Title: MYO1E, Myosin IE, Sus scrofa

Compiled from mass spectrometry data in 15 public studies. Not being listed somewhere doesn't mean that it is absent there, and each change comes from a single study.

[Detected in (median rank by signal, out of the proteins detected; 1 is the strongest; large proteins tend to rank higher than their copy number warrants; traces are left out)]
- anterior pituitary cells: #710 of 6400 (1 study)
- IPEC-J2 cells: #400 of 2000 (1 study)
- IPEC-J2 cells (Sus scrofa with Salmonella enterica): #520 of 2100 (1 study)
- granulosa cells: #780 of 3700 (2 studies, 250 to 1300)
- pancreatic ductal organoids: #1400 of 8300 (1 study)
- stomach pylorus: #900 of 3000 (1 study)
- stomach fundus: #820 of 2400 (1 study)
- distal colon: #1100 of 3200 (1 study)
- artery: #980 of 2100 (1 study)
- pituitary gland: #1900 of 6400 (1 study)
- cecum: #1800 of 3500 (1 study)
- lung: #2500 of 6100 (1 study)
- caudate nucleus: #2700 of 5100 (1 study)
- pancreas: #3200 of 6500 (2 studies)
- lung: #3000 of 4600 (1 study)
- liver: #3500 of 5600 (1 study)
- endometrium: #3400 of 5100 (1 study)